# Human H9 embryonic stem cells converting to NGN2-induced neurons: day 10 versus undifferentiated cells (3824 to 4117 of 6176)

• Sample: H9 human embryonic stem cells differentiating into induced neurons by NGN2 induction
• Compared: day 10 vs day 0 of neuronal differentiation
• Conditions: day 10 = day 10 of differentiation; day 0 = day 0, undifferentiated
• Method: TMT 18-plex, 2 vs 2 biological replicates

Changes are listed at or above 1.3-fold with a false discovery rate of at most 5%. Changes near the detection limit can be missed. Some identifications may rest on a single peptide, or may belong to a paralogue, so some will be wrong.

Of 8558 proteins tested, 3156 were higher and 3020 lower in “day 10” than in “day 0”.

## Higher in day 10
• LAMTOR2 – Ragulator complex protein LAMTOR2; 1.9-fold
• TMED7 – Transmembrane emp24 domain-containing protein 7; 1.9-fold
• CUL7 – Cullin-7; 1.9-fold
• KIF1B – Isoform of O60333, Kinesin family member 1Bbeta isoform II; 1.9-fold
• SYVN1 – E3 ubiquitin-protein ligase synoviolin; 1.9-fold
• RAB39A – Ras-related protein Rab-39A; 1.9-fold
• PRKCG – Protein kinase C gamma type; 1.9-fold
• SCARF2 – Scavenger receptor class F member 2; 1.9-fold
• TBC1D5 – TBC1 domain family member 5; 1.9-fold
• UAP1 – UDP-N-acetylhexosamine pyrophosphorylase; 1.9-fold
• SHOC2 – Leucine-rich repeat protein SHOC-2; 1.9-fold
• PCCA – Propionyl-CoA carboxylase alpha chain, mitochondrial; 1.9-fold
• CD276 – CD276 antigen; 1.9-fold
• KIAA0930 – Uncharacterized protein KIAA0930; 1.9-fold
• PPP1R21 – Protein phosphatase 1 regulatory subunit 21; 1.9-fold
• EGLN1 – Egl nine homolog 1; 1.9-fold
• SH2B2 – SH2B adapter protein 2; 1.9-fold
• WDR7 – WD repeat-containing protein 7; 1.9-fold
• GRHPR – Glyoxylate reductase/hydroxypyruvate reductase; 1.9-fold
• ACOX3 – Peroxisomal acyl-coenzyme A oxidase 3; 1.9-fold
• WDFY3 – WD repeat and FYVE domain-containing protein 3; 1.9-fold
• NRF1 – Nuclear respiratory factor 1; 1.9-fold
• MAPKAPK2 – MAP kinase-activated protein kinase 2; 1.9-fold
• SOD2 – Superoxide dismutase [Mn], mitochondrial; 1.9-fold
• FAM13A – Protein FAM13A; 1.9-fold
• PRKAG1 – 5'-AMP-activated protein kinase subunit gamma-1; 1.9-fold
• TRAPPC14 – Trafficking protein particle complex subunit 14; 1.9-fold
• ARHGEF7 – Isoform of Q14155, Rho guanine nucleotide exchange factor 7; 1.9-fold
• PPP1R7 – Protein phosphatase 1 regulatory subunit 7; 1.9-fold
• HEXD – Hexosaminidase D; 1.9-fold
• MON1B – Vacuolar fusion protein MON1 homolog B; 1.9-fold
• ZFYVE1 – Zinc finger FYVE domain-containing protein 1; 1.9-fold
• COMMD4 – COMM domain-containing protein 4; 1.8-fold
• TCEA2 – Transcription elongation factor A protein 2; 1.8-fold
• HIBADH – 3-hydroxyisobutyrate dehydrogenase, mitochondrial; 1.8-fold
• KXD1 – KxDL motif-containing protein 1; 1.8-fold
• BCKDHB – 2-oxoisovalerate dehydrogenase subunit beta, mitochondrial; 1.8-fold
• REXO5 – RNA exonuclease 5; 1.8-fold
• SEL1L – Protein sel-1 homolog 1; 1.8-fold
• CALCOCO1 – Calcium-binding and coiled-coil domain-containing protein 1; 1.8-fold
• MROH1 – Maestro heat-like repeat-containing protein family member 1; 1.8-fold
• PPARD – Peroxisome proliferator-activated receptor delta; 1.8-fold
• SLC31A1 – High affinity copper uptake protein 1; 1.8-fold
• HEBP2 – Heme-binding protein 2; 1.8-fold
• SAMD8 – Sphingomyelin synthase-related protein 1; 1.8-fold
• MAP7D1 – MAP7 domain-containing protein 1; 1.8-fold
• UBASH3B – Ubiquitin-associated and SH3 domain-containing protein B; 1.8-fold
• NBN – Nibrin; 1.8-fold
• PKNOX2 – Homeobox protein PKNOX2; 1.8-fold
• EPS15L1 – Epidermal growth factor receptor substrate 15-like 1; 1.8-fold
• LRP3 – Low-density lipoprotein receptor-related protein 3; 1.8-fold
• SEC61G – Protein transport protein Sec61 subunit gamma; 1.8-fold
• TMEM185B – Transmembrane protein 185B; 1.8-fold
• GIT2 – ARF GTPase-activating protein GIT2; 1.8-fold
• TBC1D10A – TBC1 domain family member 10A; 1.8-fold
• CALCOCO2 – Calcium-binding and coiled-coil domain-containing protein 2; 1.8-fold
• CEP41 – Centrosomal protein of 41 kDa; 1.8-fold
• MTCH2 – Mitochondrial carrier homolog 2; 1.8-fold
• MBLAC2 – Acyl-coenzyme A thioesterase MBLAC2; 1.8-fold
• BLMH – Bleomycin hydrolase; 1.8-fold
• CHIC2 – Cysteine-rich hydrophobic domain-containing protein 2; 1.8-fold
• WDR54 – WD repeat-containing protein 54; 1.8-fold
• ARL8B – ADP-ribosylation factor-like protein 8B; 1.8-fold
• KDM4C – Lysine-specific demethylase 4C; 1.8-fold
• EIPR1 – EARP and GARP complex-interacting protein 1; 1.8-fold
• SLC26A2 – Sulfate transporter; 1.8-fold
• NIPSNAP1 – Protein NipSnap homolog 1; 1.8-fold
• SEPTIN8 – Septin-8; 1.8-fold
• NDUFA2 – NADH dehydrogenase [ubiquinone] 1 alpha subcomplex subunit 2; 1.8-fold
• NDRG2 – Protein NDRG2; 1.8-fold
• SAMM50 – Sorting and assembly machinery component 50 homolog; 1.8-fold
• ACSL1 – Long-chain-fatty-acid--CoA ligase 1; 1.8-fold
• SIAE – Sialate O-acetylesterase; 1.8-fold
• NUDT16 – U8 snoRNA-decapping enzyme; 1.8-fold
• BCAT1 – Branched-chain-amino-acid aminotransferase, cytosolic; 1.8-fold
• KLHL15 – Kelch-like protein 15; 1.8-fold
• AMOTL1 – Angiomotin-like protein 1; 1.8-fold
• MCOLN1 – Mucolipin-1; 1.8-fold
• VPS18 – Vacuolar protein sorting-associated protein 18 homolog; 1.8-fold
• FRRS1 – Ferric-chelate reductase 1; 1.8-fold
• RETSAT – All-trans-retinol 13,14-reductase; 1.8-fold
• ACO2 – Aconitate hydratase, mitochondrial; 1.8-fold
• DTD2 – D-aminoacyl-tRNA deacylase 2; 1.8-fold
• DLL1 – Delta-like protein 1; 1.8-fold
• ME3 – NADP-dependent malic enzyme, mitochondrial; 1.8-fold
• CYB5B – Cytochrome b5 type B; 1.8-fold
• ST3GAL2 – CMP-N-acetylneuraminate-beta-galactosamide-alpha-2,3-sialyltransferase 2; 1.8-fold
• CEP112 – Centrosomal protein of 112 kDa; 1.8-fold
• ATP8B2 – Phospholipid-transporting ATPase ID; 1.8-fold
• TAF5L – TAF5-like RNA polymerase II p300/CBP-associated factor-associated factor 65 kDa subunit 5L; 1.8-fold
• HARS2 – Histidine--tRNA ligase, mitochondrial; 1.8-fold
• SUCLG2 – Succinate--CoA ligase [GDP-forming] subunit beta, mitochondrial; 1.8-fold
• DTNBP1 – Dysbindin; 1.8-fold
• MYLK – Myosin light chain kinase, smooth muscle; 1.8-fold
• ABHD3 – Phospholipase ABHD3; 1.8-fold
• COQ5 – 2-methoxy-6-polyprenyl-1,4-benzoquinol methylase, mitochondrial; 1.8-fold
• IMMP1L – Mitochondrial inner membrane protease subunit 1; 1.8-fold
• KLHL22 – Kelch-like protein 22; 1.8-fold
• COX19 – Cytochrome c oxidase assembly protein COX19; 1.8-fold
• FAT3 – Protocadherin Fat 3; 1.8-fold
• RCOR3 – REST corepressor 3; 1.8-fold
• BUD31 – Protein BUD31 homolog; 1.8-fold
• ABRAXAS2 – BRISC complex subunit Abraxas 2; 1.8-fold
• SNX25 – Sorting nexin-25; 1.8-fold
• PEA15 – Astrocytic phosphoprotein PEA-15; 1.8-fold
• TUBGCP5 – Gamma-tubulin complex component 5; 1.8-fold
• VAMP4 – Vesicle-associated membrane protein 4; 1.8-fold
• NEK9 – Serine/threonine-protein kinase Nek9; 1.8-fold
• WDR91 – WD repeat-containing protein 91; 1.8-fold
• KCTD6 – BTB/POZ domain-containing protein KCTD6; 1.8-fold
• TLE4 – Transducin-like enhancer protein 4; 1.8-fold
• WASH2P – WAS protein family homolog 2; 1.8-fold
• TFG – Protein TFG; 1.8-fold
• ATXN7L3B – Ataxin-7-like protein 3B; 1.8-fold
• POLB – DNA polymerase beta; 1.8-fold
• CHCHD4 – Mitochondrial intermembrane space import and assembly protein 40; 1.8-fold
• ASL – Argininosuccinate lyase; 1.8-fold
• MICOS13 – MICOS complex subunit MIC13; 1.8-fold
• FHL1 – Four and a half LIM domains protein 1; 1.8-fold
• HARBI1 – Putative nuclease HARBI1; 1.8-fold
• LRRC4B – Leucine-rich repeat-containing protein 4B; 1.8-fold
• COX6C – Cytochrome c oxidase subunit 6C; 1.8-fold
• DYNLT1 – Dynein light chain Tctex-type 1; 1.8-fold
• GOLM2 – Protein GOLM2; 1.8-fold
• USP11 – Ubiquitin carboxyl-terminal hydrolase 11; 1.8-fold
• SPRYD7 – SPRY domain-containing protein 7; 1.8-fold
• VPS53 – Vacuolar protein sorting-associated protein 53 homolog; 1.8-fold
• PGBD5 – PiggyBac transposable element-derived protein 5; 1.8-fold
• PFDN5 – Prefoldin subunit 5; 1.8-fold
• MAPK1 – Mitogen-activated protein kinase 1; 1.8-fold
• MTX3 – Metaxin-3; 1.8-fold
• MINPP1 – Multiple inositol polyphosphate phosphatase 1; 1.8-fold
• LMF2 – Lipase maturation factor 2; 1.8-fold
• ALDH1L1 – Cytosolic 10-formyltetrahydrofolate dehydrogenase; 1.8-fold
• POLH – DNA polymerase eta; 1.8-fold
• SMARCC2 – SWI/SNF complex subunit SMARCC2; 1.8-fold
• VAV2 – Guanine nucleotide exchange factor VAV2; 1.8-fold
• GABPB2 – GA-binding protein subunit beta-2; 1.8-fold
• FABP3 – Fatty acid-binding protein, heart; 1.8-fold
• MTMR6 – Phosphatidylinositol-3,5-bisphosphate 3-phosphatase MTMR6; 1.8-fold
• SNX14 – Sorting nexin-14; 1.8-fold
• HDAC5 – Histone deacetylase 5; 1.8-fold
• SYNGAP1 – Ras/Rap GTPase-activating protein SynGAP; 1.8-fold
• CNNM2 – Metal transporter CNNM2; 1.8-fold
• LMLN – Leishmanolysin-like peptidase; 1.8-fold
• BTG1 – Protein BTG1; 1.8-fold
• NFKB2 – Nuclear factor NF-kappa-B p100 subunit; 1.8-fold

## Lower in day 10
• PPT1 – Palmitoyl-protein thioesterase 1; 1.8-fold
• MTARC1 – Mitochondrial amidoxime-reducing component 1; 1.8-fold
• N4BP2 – NEDD4-binding protein 2; 1.8-fold
• UST – Uronyl 2-sulfotransferase; 1.8-fold
• MRPL54 – Large ribosomal subunit protein mL54; 1.8-fold
• TLK1 – Serine/threonine-protein kinase tousled-like 1; 1.8-fold
• GCLM – Glutamate--cysteine ligase regulatory subunit; 1.8-fold
• LARS1 – Leucine--tRNA ligase, cytoplasmic; 1.8-fold
• JADE3 – Protein Jade-3; 1.8-fold
• MAP3K5 – Mitogen-activated protein kinase kinase kinase 5; 1.8-fold
• FAHD2A – Oxaloacetate tautomerase FAHD2A, mitochondrial; 1.8-fold
• NEIL3 – Endonuclease 8-like 3; 1.8-fold
• CKAP5 – Cytoskeleton-associated protein 5; 1.8-fold
• TOP3B – DNA topoisomerase 3-beta-1; 1.8-fold
• PHGDH – D-3-phosphoglycerate dehydrogenase; 1.8-fold
• NOP9 – Nucleolar protein 9; 1.8-fold
• MPHOSPH6 – M-phase phosphoprotein 6; 1.8-fold
• TYW1 – S-adenosyl-L-methionine-dependent tRNA 4-demethylwyosine synthase TYW1; 1.8-fold
• ZWINT – Outer kinetochore KNL1 complex subunit ZWINT; 1.8-fold
• MRPS27 – Small ribosomal subunit protein mS27; 1.8-fold
• TDP1 – Tyrosyl-DNA phosphodiesterase 1; 1.8-fold
• SRRD – SRR1-like protein; 1.8-fold
• NAT14 – Probable N-acetyltransferase 14; 1.8-fold
• DTX2 – Probable E3 ubiquitin-protein ligase DTX2; 1.8-fold
• GCHFR – GTP cyclohydrolase 1 feedback regulatory protein; 1.8-fold
• STK33 – Serine/threonine-protein kinase 33; 1.8-fold
• ATIC – Bifunctional purine biosynthesis protein ATIC; 1.8-fold
• RNF213 – E3 ubiquitin-protein ligase RNF213; 1.7-fold
• HSP90B1 – Endoplasmin; 1.7-fold
• FABP5 – Fatty acid-binding protein 5; 1.7-fold
• BARGIN – Bargin; 1.7-fold
• CASKIN2 – Caskin-2; 1.7-fold
• YARS2 – Tyrosine--tRNA ligase, mitochondrial; 1.7-fold
• LDLRAP1 – Low density lipoprotein receptor adapter protein 1; 1.7-fold
• SNU13 – NHP2-like protein 1; 1.7-fold
• CARD10 – Caspase recruitment domain-containing protein 10; 1.7-fold
• CTSV – Cathepsin L2; 1.7-fold
• NINL – Ninein-like protein; 1.7-fold
• TYW5 – tRNA wybutosine-synthesizing protein 5; 1.7-fold
• PCYT1B – Choline-phosphate cytidylyltransferase B; 1.7-fold
• TRIM71 – E3 ubiquitin-protein ligase TRIM71; 1.7-fold
• TAF5 – Transcription initiation factor TFIID subunit 5; 1.7-fold
• POLG2 – DNA polymerase subunit gamma-2; 1.7-fold
• SMN1 – Survival motor neuron protein; 1.7-fold
• DUSP23 – Dual specificity protein phosphatase 23; 1.7-fold
• LIMK2 – LIM domain kinase 2; 1.7-fold
• CPSF2 – Cleavage and polyadenylation specificity factor subunit 2; 1.7-fold
• LGALSL – Galectin-related protein; 1.7-fold
• FAN1 – Fanconi-associated nuclease 1; 1.7-fold
• CEP89 – Centrosomal protein of 89 kDa; 1.7-fold
• EIF2A – Eukaryotic translation initiation factor 2A; 1.7-fold
• XPO1 – Exportin-1; 1.7-fold
• ROR1 – Inactive tyrosine-protein kinase transmembrane receptor ROR1; 1.7-fold
• BRD7 – Bromodomain-containing protein 7; 1.7-fold
• RFC4 – Replication factor C subunit 4; 1.7-fold
• MRPL50 – Large ribosomal subunit protein mL50; 1.7-fold
• CNK3/IPCEF1 – CNK3/IPCEF1 fusion protein; 1.7-fold
• MCM6 – DNA replication licensing factor MCM6; 1.7-fold
• FBXL19 – F-box/LRR-repeat protein 19; 1.7-fold
• RLF – Zinc finger protein Rlf; 1.7-fold
• GOSR1 – Golgi SNAP receptor complex member 1; 1.7-fold
• CCHCR1 – Coiled-coil alpha-helical rod protein 1; 1.7-fold
• ATL3 – Atlastin-3; 1.7-fold
• PPP3CA – Protein phosphatase 3 catalytic subunit alpha; 1.7-fold
• SAFB2 – Scaffold attachment factor B2; 1.7-fold
• EXOSC10 – Exosome complex component 10; 1.7-fold
• FAM241B – Protein FAM241B; 1.7-fold
• NOCT – Nocturnin; 1.7-fold
• PNKP – Bifunctional polynucleotide phosphatase/kinase; 1.7-fold
• TOP3A – DNA topoisomerase 3-alpha; 1.7-fold
• NDC80 – Kinetochore protein NDC80 homolog; 1.7-fold
• CCDC120 – Coiled-coil domain-containing protein 120; 1.7-fold
• ENTPD7 – Ectonucleoside triphosphate diphosphohydrolase 7; 1.7-fold
• KDM2A – Lysine-specific demethylase 2A; 1.7-fold
• GON4L – GON-4-like protein; 1.7-fold
• THOC6 – THO complex subunit 6; 1.7-fold
• TMCO6 – Transmembrane and coiled-coil domain-containing protein 6; 1.7-fold
• MPHOSPH9 – M-phase phosphoprotein 9; 1.7-fold
• RMI1 – RecQ-mediated genome instability protein 1; 1.7-fold
• DMAC1 – Distal membrane-arm assembly complex protein 1; 1.7-fold
• ZNFX1 – NFX1-type zinc finger-containing protein 1; 1.7-fold
• THOC1 – THO complex subunit 1; 1.7-fold
• MRPS7 – Small ribosomal subunit protein uS7m; 1.7-fold
• RPL30 – Large ribosomal subunit protein eL30; 1.7-fold
• ART5 – Ecto-ADP-ribosyltransferase 5; 1.7-fold
• GPRC5C – G-protein coupled receptor family C group 5 member C; 1.7-fold
• ITPA – Inosine triphosphate pyrophosphatase; 1.7-fold
• SNIP1 – Smad nuclear-interacting protein 1; 1.7-fold
• STK24 – Serine/threonine-protein kinase 24; 1.7-fold
• DUSP11 – RNA/RNP complex-1-interacting phosphatase; 1.7-fold
• METTL5 – rRNA N(6)-adenosine-methyltransferase METTL5; 1.7-fold
• AKAP1 – A-kinase anchor protein 1, mitochondrial; 1.7-fold
• TPD52 – Tumor protein D52; 1.7-fold
• SDHAF3 – Succinate dehydrogenase assembly factor 3, mitochondrial; 1.7-fold
• VRK3 – Serine/threonine-protein kinase VRK3; 1.7-fold
• HSPH1 – Heat shock protein 105 kDa; 1.7-fold
• RPS12 – Small ribosomal subunit protein eS12; 1.7-fold
• EIF3L – Eukaryotic translation initiation factor 3 subunit L; 1.7-fold
• DHX8 – ATP-dependent RNA helicase DHX8; 1.7-fold
• SART1 – U4/U6.U5 tri-snRNP-associated protein 1; 1.7-fold
• LENG1 – Leukocyte receptor cluster member 1; 1.7-fold
• TAF2 – Transcription initiation factor TFIID subunit 2; 1.7-fold
• LRPAP1 – Alpha-2-macroglobulin receptor-associated protein; 1.7-fold
• LARP1 – La-related protein 1; 1.7-fold
• MAML1 – Mastermind-like protein 1; 1.7-fold
• GIGYF1 – GRB10-interacting GYF protein 1; 1.7-fold
• MRPL30 – Large ribosomal subunit protein uL30m; 1.7-fold
• POLR2H – DNA-directed RNA polymerases I, II, and III subunit RPABC3; 1.7-fold
• EXOSC3 – Exosome complex component RRP40; 1.7-fold
• TMED3 – Transmembrane emp24 domain-containing protein 3; 1.7-fold
• ABHD17B – Alpha/beta hydrolase domain-containing protein 17B; 1.7-fold
• RAB11FIP5 – Isoform of Q9BXF6, Rab11 family-interacting protein 5; 1.7-fold
• ERCC3 – General transcription and DNA repair factor IIH helicase/translocase subunit XPB; 1.7-fold
• GCN1 – Stalled ribosome sensor GCN1; 1.7-fold
• BRAP – BRCA1-associated protein; 1.7-fold
• LMNA – Prelamin-A/C; 1.7-fold
• ZC3H18 – Zinc finger CCCH domain-containing protein 18; 1.7-fold
• ERF – ETS domain-containing transcription factor ERF; 1.7-fold
• KIF15 – Kinesin-like protein KIF15; 1.7-fold
• PDAP1 – 28 kDa heat- and acid-stable phosphoprotein; 1.7-fold
• PNN – Pinin; 1.7-fold
• AASDH – Beta-alanine-activating enzyme; 1.7-fold
• LAS1L – Ribosomal biogenesis protein LAS1L; 1.7-fold
• PPP6R3 – Serine/threonine-protein phosphatase 6 regulatory subunit 3; 1.7-fold
• CNKSR2 – Connector enhancer of kinase suppressor of ras 2; 1.7-fold
• ZNF460 – Zinc finger protein 460; 1.7-fold
• HAUS6 – HAUS augmin-like complex subunit 6; 1.7-fold
• SERPINB9 – Serpin B9; 1.7-fold
• CHORDC1 – Cysteine and histidine-rich domain-containing protein 1; 1.7-fold
• CCDC6 – Coiled-coil domain-containing protein 6; 1.7-fold
• HSP90AA1 – Heat shock protein HSP 90-alpha; 1.7-fold
• GTF2H3 – General transcription factor IIH subunit 3; 1.7-fold
• MED12L – Mediator of RNA polymerase II transcription subunit 12-like protein; 1.7-fold
• RBM38 – RNA-binding protein 38; 1.7-fold
• CIT – Citron Rho-interacting kinase; 1.7-fold
• EEF1E1 – Eukaryotic translation elongation factor 1 epsilon-1; 1.7-fold
• ZGPAT – Zinc finger CCCH-type with G patch domain-containing protein; 1.7-fold
• RIT1 – GTP-binding protein Rit1; 1.7-fold
• DOT1L – Histone-lysine N-methyltransferase, H3 lysine-79 specific; 1.7-fold
• TMEM109 – Voltage-gated monoatomic cation channel TMEM109; 1.7-fold
• ALG6 – Dolichyl pyrophosphate Man9GlcNAc2 alpha-1,3-glucosyltransferase; 1.7-fold
• ARHGEF1 – Rho guanine nucleotide exchange factor 1; 1.7-fold
• NAMPT – Nicotinamide phosphoribosyltransferase; 1.7-fold
• MRTO4 – mRNA turnover protein 4 homolog; 1.7-fold
• MAGI1 – Membrane-associated guanylate kinase, WW and PDZ domain-containing protein 1; 1.7-fold
• QRSL1 – Glutamyl-tRNA(Gln) amidotransferase subunit A, mitochondrial; 1.7-fold
• NUP62 – Nuclear pore glycoprotein p62; 1.7-fold